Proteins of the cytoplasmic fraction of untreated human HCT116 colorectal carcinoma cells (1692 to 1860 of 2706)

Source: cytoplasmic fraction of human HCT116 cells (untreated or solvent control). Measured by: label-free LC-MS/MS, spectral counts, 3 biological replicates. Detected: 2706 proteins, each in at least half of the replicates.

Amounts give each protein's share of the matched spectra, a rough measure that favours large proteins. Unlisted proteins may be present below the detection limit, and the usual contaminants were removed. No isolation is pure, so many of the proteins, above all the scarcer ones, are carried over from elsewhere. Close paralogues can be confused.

Small ribosomal subunit protein uS5m (MRPS5) [P82675]: 130 ppm, annotated in: mitochondrion; Vacuolar protein-sorting-associated protein 25 (VPS25) [Q9BRG1]: 130 ppm, annotated in: cytoplasm and endosome membrane; Glutamine amidotransferase-like class 1 domain-containing protein 3, mitochondrial (GATD3) [P0DPI2]: 130 ppm, annotated in: mitochondrion; PEST proteolytic signal-containing nuclear protein (PCNP) [Q8WW12]: 130 ppm, annotated in: nucleus; Splicing factor YJU2 (YJU2) [Q9BW85]: 130 ppm, annotated in: nucleus; DNA-directed RNA polymerases I and III subunit RPAC2 (POLR1D) [Q9Y2S0]: 130 ppm; Lysosomal protective protein (CTSA) [P10619]: 130 ppm, annotated in: lysosome; Regulation of nuclear pre-mRNA domain-containing protein 1B (RPRD1B) [Q9NQG5]: 130 ppm, annotated in: nucleus; Protein FAM114A2 (FAM114A2) [Q9NRY5]: 130 ppm; N-acetylglucosamine-6-sulfatase (GNS) [P15586]: 130 ppm, annotated in: lysosome; Galactokinase (GALK1) [P51570]: 130 ppm; Fermitin family homolog 2 (FERMT2) [Q96AC1]: 130 ppm, annotated in: cytoplasm and cell cortex; Serine/threonine-protein kinase RIO2 (RIOK2) [Q9BVS4]: 130 ppm, annotated in: cytoplasm; Large ribosomal subunit protein mL48 (MRPL48) [Q96GC5]: 130 ppm, annotated in: mitochondrion; PDZ and LIM domain protein 7 (PDLIM7) [Q9NR12]: 130 ppm, annotated in: cytoplasm and cytoskeleton.
Multiple coagulation factor deficiency protein 2 (MCFD2) [Q8NI22]: 130 ppm, annotated in: endoplasmic reticulum and Golgi; Protein LSM12 (LSM12) [Q3MHD2]: 130 ppm, annotated in: cytoplasm; Elongation factor Ts, mitochondrial (TSFM) [P43897]: 130 ppm, annotated in: mitochondrion; ATP-dependent Clp protease proteolytic subunit, mitochondrial (CLPP) [Q16740]: 130 ppm, annotated in: mitochondrion; Protein FAM162A (FAM162A) [Q96A26]: 130 ppm, annotated in: mitochondrion; Density-regulated protein (DENR) [O43583]: 130 ppm, annotated in: cytoplasm; Methylthioribose-1-phosphate isomerase (MRI1) [Q9BV20]: 130 ppm, annotated in: nucleus and cytoplasm; Proteasomal ubiquitin receptor ADRM1 (ADRM1) [Q16186]: 130 ppm, annotated in: cytoplasm and nucleus; Deubiquitinase OTUD6B (OTUD6B) [Q8N6M0]: 130 ppm; Caveolin-2 (CAV2) [P51636]: 130 ppm, annotated in: nucleus and cytoplasm; LIM and SH3 domain protein 1 (LASP1) [Q14847]: 130 ppm, annotated in: cytoplasm and cell cortex; Translation initiation factor eIF2 assembly protein (CDC123) [O75794]: 130 ppm, annotated in: cytoplasm; Cytosolic iron-sulfur assembly component 2B (CIAO2B) [Q9Y3D0]: 130 ppm, annotated in: nucleus and cytoplasm; Serine/threonine-protein kinase PAK 1 (PAK1) [Q13153]: 130 ppm, annotated in: cytoplasm and cell junction; PABIR family member 2 (PABIR2) [Q7Z309]: 130 ppm.
CD81 antigen (CD81) [P60033]: 130 ppm, annotated in: cell membrane and basolateral cell membrane; Large ribosomal subunit protein uL24 (RPL26) [P61254]: 130 ppm, annotated in: cytoplasm; Bifunctional arginine demethylase and lysyl-hydroxylase JMJD6 (JMJD6) [Q6NYC1]: 130 ppm, annotated in: nucleus and nucleoplasm; Ubiquitin domain-containing protein UBFD1 (UBFD1) [O14562]: 130 ppm; SHC-transforming protein 1 (SHC1) [P29353]: 130 ppm, annotated in: cytoplasm and cell junction; Dual specificity mitogen-activated protein kinase kinase 1 (MAP2K1) [Q02750]: 130 ppm, annotated in: cytoplasm and cytoskeleton; Ubiquitin-conjugating enzyme E2 S (UBE2S) [Q16763]: 130 ppm; Protein NOXP20 (FAM114A1) [Q8IWE2]: 130 ppm, annotated in: cytoplasm; Interferon-induced protein with tetratricopeptide repeats 5 (IFIT5) [Q13325]: 130 ppm, annotated in: cell projection and ruffle membrane; Protein mono-ADP-ribosyltransferase PARP4 (PARP4) [Q9UKK3]: 130 ppm, annotated in: cytoplasm and nucleus; Signal peptidase complex subunit 1 (SPCS1) [Q9Y6A9]: 130 ppm, annotated in: endoplasmic reticulum; Dolichyl-diphosphooligosaccharide--protein glycosyltransferase subunit DAD1 (DAD1) [P61803]: 130 ppm, annotated in: endoplasmic reticulum; Golgi to ER traffic protein 4 homolog (GET4) [Q7L5D6]: 130 ppm, annotated in: cytoplasm and cytosol; NHP2-like protein 1 (SNU13) [P55769]: 130 ppm, annotated in: nucleus and nucleolus; Small ribosomal subunit protein uS7m (MRPS7) [Q9Y2R9]: 130 ppm, annotated in: mitochondrion.
Telomerase RNA component interacting RNase (TRIR) [Q9BQ61]: 130 ppm; Carboxypeptidase D (CPD) [O75976]: 130 ppm, annotated in: cell membrane; Transcription initiation factor IIB (GTF2B) [Q00403]: 130 ppm, annotated in: nucleus and chromosome; Serine hydroxymethyltransferase, cytosolic (SHMT1) [P34896]: 130 ppm, annotated in: cytoplasm; Epidermal growth factor receptor substrate 15-like 1 (EPS15L1) [Q9UBC2]: 130 ppm, annotated in: cell membrane and nucleus; Transforming acidic coiled-coil-containing protein 3 (TACC3) [Q9Y6A5]: 130 ppm, annotated in: cytoplasm and cytoskeleton; DDB1- and CUL4-associated factor 1 (DCAF1) [Q9Y4B6]: 130 ppm, annotated in: cytoplasm and nucleus; CUB domain-containing protein 1 (CDCP1) [Q9H5V8]: 130 ppm, annotated in: cell membrane and secreted; Mitochondrial potassium channel (CCDC51) [Q96ER9]: 120 ppm, annotated in: mitochondrion; ATP synthase F(0) complex subunit k, mitochondrial (ATP5MK) [Q96IX5]: 120 ppm, annotated in: mitochondrion; Very-long-chain enoyl-CoA reductase (TECR) [Q9NZ01]: 120 ppm, annotated in: endoplasmic reticulum; Microtubule-associated protein 1S (MAP1S) [Q66K74]: 120 ppm, annotated in: nucleus and cytoplasm; Charged multivesicular body protein 5 (CHMP5) [Q9NZZ3]: 120 ppm, annotated in: cytoplasm and cytosol; FACT complex subunit SPT16 (SUPT16H) [Q9Y5B9]: 120 ppm, annotated in: nucleus and chromosome; 3-ketodihydrosphingosine reductase (KDSR) [Q06136]: 120 ppm, annotated in: endoplasmic reticulum.
Alpha-ketoglutarate-dependent dioxygenase FTO (FTO) [Q9C0B1]: 120 ppm, annotated in: nucleus and cytoplasm; Nuclear pore complex protein Nup85 (NUP85) [Q9BW27]: 120 ppm, annotated in: nucleus and nuclear pore complex; Tricarboxylate transport protein, mitochondrial (SLC25A1) [P53007]: 120 ppm, annotated in: mitochondrion; Probable ATP-dependent RNA helicase DDX46 (DDX46) [Q7L014]: 120 ppm, annotated in: nucleus and cajal body; Ribonucleoside-diphosphate reductase subunit M2 B (RRM2B) [Q7LG56]: 120 ppm, annotated in: cytoplasm and nucleus; Chaperone Ric-8A (RIC8A) [Q9NPQ8]: 120 ppm, annotated in: cytoplasm and cell cortex; Acyl-coenzyme A thioesterase 13 (ACOT13) [Q9NPJ3]: 120 ppm, annotated in: cytoplasm and cytosol; AP-2 complex subunit alpha-2 (AP2A2) [O94973]: 120 ppm, annotated in: cell membrane and membrane; AP-1 complex subunit mu-1 (AP1M1) [Q9BXS5]: 120 ppm, annotated in: Golgi and cytoplasmic vesicle; Plexin-B2 (PLXNB2) [O15031]: 120 ppm, annotated in: cell membrane; Alpha-parvin (PARVA) [Q9NVD7]: 120 ppm, annotated in: cell junction and focal adhesion; CCR4-NOT transcription complex subunit 1 (CNOT1) [A5YKK6]: 120 ppm, annotated in: cytoplasm and p-body; Ribosomal protein S6 kinase alpha-1 (RPS6KA1) [Q15418]: 120 ppm, annotated in: nucleus and cytoplasm; BOS complex subunit NCLN (NCLN) [Q969V3]: 120 ppm, annotated in: endoplasmic reticulum; Caspase-6 (CASP6) [P55212]: 120 ppm, annotated in: cytoplasm and nucleus.
Palmitoyl-protein thioesterase 1 (PPT1) [P50897]: 120 ppm, annotated in: lysosome and secreted; Large ribosomal subunit protein eL22 (RPL22) [P35268]: 120 ppm, annotated in: cytoplasm; Calcineurin B homologous protein 1 (CHP1) [Q99653]: 120 ppm, annotated in: nucleus and cytoplasm; Drebrin-like protein (DBNL) [Q9UJU6]: 120 ppm, annotated in: cytoplasm and cytoskeleton; Lariat debranching enzyme (DBR1) [Q9UK59]: 120 ppm, annotated in: nucleus; Ras-related protein Rap-2b (RAP2B) [P61225]: 120 ppm, annotated in: recycling endosome membrane; NADH dehydrogenase [ubiquinone] iron-sulfur protein 5 (NDUFS5) [O43920]: 120 ppm, annotated in: mitochondrion; Myc box-dependent-interacting protein 1 (BIN1) [O00499]: 120 ppm, annotated in: nucleus and cytoplasm; ATPase family gene 2 protein homolog A (AFG2A) [Q8NB90]: 120 ppm, annotated in: cytoplasm and mitochondrion; Adenosine 5'-monophosphoramidase HINT2 (HINT2) [Q9BX68]: 120 ppm, annotated in: mitochondrion; Tripeptidyl-peptidase 1 (TPP1) [O14773]: 120 ppm, annotated in: lysosome and melanosome; Nuclear autoantigen Sp-100 (SP100) [P23497]: 120 ppm, annotated in: nucleus and pml body; Ragulator complex protein LAMTOR1 (LAMTOR1) [Q6IAA8]: 120 ppm, annotated in: lysosome and late endosome membrane; DnaJ homolog subfamily B member 4 (DNAJB4) [Q9UDY4]: 120 ppm, annotated in: cytoplasm and cell membrane; Vesicle-associated membrane protein-associated protein B/C (VAPB) [O95292]: 120 ppm, annotated in: endoplasmic reticulum.
Tetratricopeptide repeat protein 9C (TTC9C) [Q8N5M4]: 120 ppm; Galactose mutarotase (GALM) [Q96C23]: 120 ppm, annotated in: cytoplasm; Large ribosomal subunit protein uL16m (MRPL16) [Q9NX20]: 120 ppm, annotated in: mitochondrion; Serine/arginine-rich splicing factor 1 (SRSF1) [Q07955]: 120 ppm, annotated in: cytoplasm and nucleus; Large ribosomal subunit protein uL10m (MRPL10) [Q7Z7H8]: 120 ppm, annotated in: mitochondrion; GTP-binding protein Rheb (RHEB) [Q15382]: 120 ppm, annotated in: endomembrane system and lysosome; Thioredoxin reductase 2, mitochondrial (TXNRD2) [Q9NNW7]: 120 ppm, annotated in: mitochondrion; Vesicle-trafficking protein SEC22b (SEC22B) [O75396]: 120 ppm, annotated in: endoplasmic reticulum and Golgi; Guanine nucleotide-binding protein G(i) subunit alpha-1 (GNAI1) [P63096]: 120 ppm, annotated in: nucleus and cytoplasm; Cyclin-dependent kinase 5 (CDK5) [Q00535]: 120 ppm, annotated in: cytoplasm and nucleus; Charged multivesicular body protein 4a (CHMP4A) [Q9BY43]: 120 ppm, annotated in: cytoplasmic vesicle membrane and late endosome membrane; Arfaptin-2 (ARFIP2) [P53365]: 120 ppm, annotated in: Golgi; Ribosyldihydronicotinamide dehydrogenase [quinone] (NQO2) [P16083]: 120 ppm, annotated in: cytoplasm; Alpha-ketoglutarate dehydrogenase component 4 (KGD4) [P82909]: 120 ppm, annotated in: mitochondrion; Small ribosomal subunit protein mS40 (MRPS18B) [Q9Y676]: 120 ppm, annotated in: mitochondrion.
Peptidyl-prolyl cis-trans isomerase NIMA-interacting 1 (PIN1) [Q13526]: 120 ppm, annotated in: nucleus and cytoplasm; Transcriptional coactivator YAP1 (YAP1) [P46937]: 120 ppm, annotated in: cytoplasm and nucleus; Protein transport protein Sec16A (SEC16A) [O15027]: 120 ppm, annotated in: endoplasmic reticulum and Golgi; Mitogen-activated protein kinase 14 (MAPK14) [Q16539]: 120 ppm, annotated in: cytoplasm and nucleus; Large ribosomal subunit protein mL46 (MRPL46) [Q9H2W6]: 120 ppm, annotated in: mitochondrion; Thiosulfate:glutathione sulfurtransferase (TSTD1) [Q8NFU3]: 120 ppm, annotated in: cytoplasm and perinuclear region; Ubiquitin-like modifier-activating enzyme 5 (UBA5) [Q9GZZ9]: 120 ppm, annotated in: cytoplasm and nucleus; E3 ubiquitin-protein ligase TRIM47 (TRIM47) [Q96LD4]: 120 ppm, annotated in: cytoplasm and nucleus; tRNA (guanine(6)-N(2))-methyltransferase THUMP3 (THUMPD3) [Q9BV44]: 120 ppm, annotated in: cytoplasm; Large ribosomal subunit protein bL28m (MRPL28) [Q13084]: 120 ppm, annotated in: mitochondrion; MICOS complex subunit MIC19 (CHCHD3) [Q9NX63]: 120 ppm, annotated in: mitochondrion and cytoplasm; Methylsterol monooxygenase 1 (MSMO1) [Q15800]: 120 ppm, annotated in: endoplasmic reticulum; Adipose-secreted signaling protein (ADISSP) [Q9GZN8]: 120 ppm, annotated in: secreted; EH domain-binding protein 1-like protein 1 (EHBP1L1) [Q8N3D4]: 120 ppm, annotated in: endosome; Partner of Y14 and mago (PYM1) [Q9BRP8]: 120 ppm, annotated in: cytoplasm and nucleus.
Ribosome-recycling factor, mitochondrial (MRRF) [Q96E11]: 120 ppm, annotated in: mitochondrion; Heat shock factor-binding protein 1 (HSBP1) [O75506]: 120 ppm, annotated in: nucleus; Heterogeneous nuclear ribonucleoprotein L (HNRNPL) [P14866]: 120 ppm, annotated in: nucleus and nucleoplasm; NADH dehydrogenase [ubiquinone] 1 alpha subcomplex subunit 8 (NDUFA8) [P51970]: 120 ppm, annotated in: mitochondrion; Multifunctional procollagen lysine hydroxylase and glycosyltransferase LH3 (PLOD3) [O60568]: 120 ppm, annotated in: rough endoplasmic reticulum and endoplasmic reticulum; AMP deaminase 2 (AMPD2) [Q01433]: 120 ppm; Beta-catenin-like protein 1 (CTNNBL1) [Q8WYA6]: 120 ppm, annotated in: nucleus and cytoplasm; Torsin-1A-interacting protein 1 (TOR1AIP1) [Q5JTV8]: 120 ppm, annotated in: nucleus; LIM domain and actin-binding protein 1 (LIMA1) [Q9UHB6]: 110 ppm, annotated in: cytoplasm and cell junction; ERI1 exoribonuclease 3 (ERI3) [O43414]: 110 ppm; La-related protein 4 (LARP4) [Q71RC2]: 110 ppm, annotated in: cytoplasm and stress granule; RNA N(6)-adenosine-methyltransferase METTL16 (METTL16) [Q86W50]: 110 ppm, annotated in: nucleus and cytoplasm; Ubiquitin carboxyl-terminal hydrolase 19 (USP19) [O94966]: 110 ppm, annotated in: endoplasmic reticulum; Ferrochelatase, mitochondrial (FECH) [P22830]: 110 ppm, annotated in: mitochondrion; Differentially expressed in FDCP 6 homolog (DEF6) [Q9H4E7]: 110 ppm, annotated in: cytoplasm and cell membrane.
Serine/threonine-protein kinase MRCK beta (CDC42BPB) [Q9Y5S2]: 110 ppm, annotated in: cytoplasm and cell membrane; Ras-related protein Rab-5A (RAB5A) [P20339]: 110 ppm, annotated in: cell membrane and early endosome membrane; 5'-nucleotidase domain-containing protein 3 (NT5DC3) [Q86UY8]: 110 ppm; N-acetyltaurine hydrolase (PTER) [Q96BW5]: 110 ppm, annotated in: cytoplasm and cytosol; Damage-control phosphatase ARMT1 (ARMT1) [Q9H993]: 110 ppm; Nucleoside diphosphate kinase 3 (NME3) [Q13232]: 110 ppm, annotated in: mitochondrion and cytoplasm; Centromere/kinetochore protein zw10 homolog (ZW10) [O43264]: 110 ppm, annotated in: cytoplasm and endoplasmic reticulum; Heterogeneous nuclear ribonucleoproteins C1/C2 (HNRNPC) [P07910]: 110 ppm, annotated in: nucleus; Macrophage migration inhibitory factor (MIF) [P14174]: 110 ppm, annotated in: secreted and cytoplasm; Serine/threonine-protein phosphatase 4 catalytic subunit (PPP4C) [P60510]: 110 ppm, annotated in: cytoplasm and nucleus; Ubiquitin-protein ligase E3A (UBE3A) [Q05086]: 110 ppm, annotated in: cytoplasm and nucleus; Protein FAM91A1 (FAM91A1) [Q658Y4]: 110 ppm, annotated in: Golgi and cytoplasmic vesicle; Proto-oncogene tyrosine-protein kinase Src (SRC) [P12931]: 110 ppm, annotated in: cell membrane and mitochondrion; Cation-dependent mannose-6-phosphate receptor (M6PR) [P20645]: 110 ppm, annotated in: lysosome; Mitotic spindle assembly checkpoint protein MAD2A (MAD2L1) [Q13257]: 110 ppm, annotated in: nucleus and chromosome.
Mothers against decapentaplegic homolog 2 (SMAD2) [Q15796]: 110 ppm, annotated in: cytoplasm and nucleus; 26S proteasome non-ATPase regulatory subunit 10 (PSMD10) [O75832]: 110 ppm, annotated in: cytoplasm and nucleus; B-cell lymphoma/leukemia 10 (BCL10) [O95999]: 110 ppm, annotated in: cytoplasm and perinuclear region; Nucleolysin TIAR (TIAL1) [Q01085]: 110 ppm, annotated in: nucleus and cytoplasm; UBX domain-containing protein 7 (UBXN7) [O94888]: 110 ppm, annotated in: nucleus; Copine-7 (CPNE7) [Q9UBL6]: 110 ppm, annotated in: cytoplasm and nucleus; Intraflagellar transport protein 25 homolog (IFT25) [Q9Y547]: 110 ppm, annotated in: cell projection and cilium; Serine/threonine-protein kinase MARK2 (MARK2) [Q7KZI7]: 110 ppm, annotated in: cell membrane and cytoplasm; Methylthioribulose-1-phosphate dehydratase (APIP) [Q96GX9]: 110 ppm, annotated in: cytoplasm; Putative E3 ubiquitin-protein ligase UBR7 (UBR7) [Q8N806]: 110 ppm; TGF-beta-activated kinase 1 and MAP3K7-binding protein 1 (TAB1) [Q15750]: 110 ppm, annotated in: cytoplasm and cytosol; Erlin-2 (ERLIN2) [O94905]: 110 ppm, annotated in: endoplasmic reticulum; Signal peptidase complex subunit 3 (SPCS3) [P61009]: 110 ppm, annotated in: endoplasmic reticulum; Insulin-like growth factor-binding protein 2 (IGFBP2) [P18065]: 110 ppm, annotated in: secreted; Protein HEXIM1 (HEXIM1) [O94992]: 110 ppm, annotated in: nucleus and cytoplasm.
Small nuclear ribonucleoprotein-associated proteins B and B' (SNRPB) [P14678]: 110 ppm, annotated in: cytoplasm and cytosol; Tetratricopeptide repeat protein 38 (TTC38) [Q5R3I4]: 110 ppm; Eukaryotic translation initiation factor 1A, Y-chromosomal (EIF1AY) [O14602]: 110 ppm, annotated in: cytoplasm; Heterogeneous nuclear ribonucleoprotein L-like (HNRNPLL) [Q8WVV9]: 110 ppm.